Os05g0401100 (UPF0603 protein Os05g0401100, chloroplastic), Oryza sativa

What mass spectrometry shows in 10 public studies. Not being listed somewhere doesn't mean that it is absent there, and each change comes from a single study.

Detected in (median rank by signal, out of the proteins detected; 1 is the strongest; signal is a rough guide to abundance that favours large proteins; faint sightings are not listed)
leaf | #300 of 6200 (7 studies, 50 to 1100)
leaf (Oryza sativa with Magnaporthe oryzae) | #290 of 2300 (1 study)
shoot | #790 of 4300 (1 study)
shoot (Oryza sativa with Rhizoctonia solani) | #840 of 4300 (1 study)
seedling | #1100 of 4200 (1 study)

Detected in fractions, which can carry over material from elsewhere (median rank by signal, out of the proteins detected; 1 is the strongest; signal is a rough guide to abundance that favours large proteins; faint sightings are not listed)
chloroplasts, membranes | #100 of 440 (1 study)
shoot, extracellular vesicles (Oryza sativa with Rhizoctonia solani) | #300 of 3300 (1 study)
shoot, extracellular vesicles | #500 of 3900 (1 study)